# POB3 – FACT complex subunit POB3, Saccharomyces cerevisiae

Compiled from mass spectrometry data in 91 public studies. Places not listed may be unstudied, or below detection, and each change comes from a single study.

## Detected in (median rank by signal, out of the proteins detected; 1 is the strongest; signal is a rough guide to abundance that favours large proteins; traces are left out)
* cultured cells  #720 of 3000 (81 studies, middle half 620 to 850)
* meiotic cells  #800 of 2600 (1 study)
* colonies  #1200 of 2500 (1 study)

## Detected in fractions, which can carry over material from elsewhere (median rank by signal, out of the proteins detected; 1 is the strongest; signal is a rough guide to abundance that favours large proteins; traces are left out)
* cultured cells, chromatin  #96 of 4300 (2 studies, 69 to 120)
* cultured cells, nucleus  #430 of 3400 (2 studies, 340 to 520)
* cultured cells, 24,000 g pellet  #530 of 3400 (1 study)
* cultured cells, insoluble fraction  #540 of 3300 (1 study)
* cultured cells, 78,000 g pellet  #520 of 2800 (1 study)
* cultured cells, soluble fraction  #550 of 2700 (1 study)
* cultured cells, 12,000 g pellet  #670 of 3600 (1 study)
* cultured cells, 6,000 g pellet  #860 of 4000 (1 study)
* cultured cells, mitochondria  #840 of 3500 (2 studies, 820 to 860)
* cultured cells, crude membranes  #910 of 3500 (1 study)

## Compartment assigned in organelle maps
* nucleus  yeast cells

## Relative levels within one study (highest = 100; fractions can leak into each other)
* fractions of cultured cells: whole 100, crude membranes 65, ER membranes, Rtn1 immunoisolation 6, carbonate-washed membranes 4
* fractions of cultured cells: 24,000 g pellet 100, 78,000 g pellet 86, 6,000 g pellet 78, 12,000 g pellet 77, down to 1,000 g pellet 46

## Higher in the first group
* 42 °C for 60 min vs 25 °C, Hsf1-depleted Msn2/4-deleted cells — Saccharomyces cerevisiae cells — 2.8x (n=3)
* Hsf1 depletion with Msn2/Msn4 deletion vs wild type, at 37 °C for 60 min — Saccharomyces cerevisiae cells — 2x (n=3)

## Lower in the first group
* Zeocin vs untreated, in wild-type cells — chromatin fraction of alpha-factor G1-arrested Saccharomyces cerevisiae cells — 2.9x (n=3)
* ethanol vs glucose as carbon source, wild type — Saccharomyces cerevisiae cells — 1.5x (n=4)

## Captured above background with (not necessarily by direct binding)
* Sgo1-6His-3Flag pull-down vs untagged control — affinity purifications of Sgo1-6His-3Flag from Saccharomyces cerevisiae cells arrested in benomyl vs affinity purifications from Saccharomyces cerevisiae cells arrested in benomyl — 13x (n=3)
* GFP-Psf2 pull-down vs untagged control, S phase — anti-GFP pull-downs from Saccharomyces cerevisiae cells — 290x (n=3)
* GFP-Psf2 pull-down vs untagged control, hydroxyurea-arrested S phase — anti-GFP pull-downs from Saccharomyces cerevisiae cells — 64x (n=3)
* EWS::FLI1-expressing cells vs empty plasmid cells, anti-EWSR1 pull-down — anti-EWSR1 immunoprecipitates from Saccharomyces cerevisiae cells — 2.1x (n=3)

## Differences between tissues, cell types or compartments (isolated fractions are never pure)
* pellet vs supernatant fraction, unstressed — high-speed sedimentation fractions of cross-linked lysate of Saccharomyces cerevisiae cells expressing Myc-tagged Tpk3 — 2.2x higher (n=3)
* Elo3-isolated ER membranes vs whole cell lysate — Saccharomyces cerevisiae cells expressing Elo3 bait grown in SCD complete medium — 5.6x lower (n=3)
* Rtn1-isolated ER membranes vs whole cell lysate — Saccharomyces cerevisiae cells expressing Rtn1 bait grown in SCD complete medium — 4.3x lower (n=3)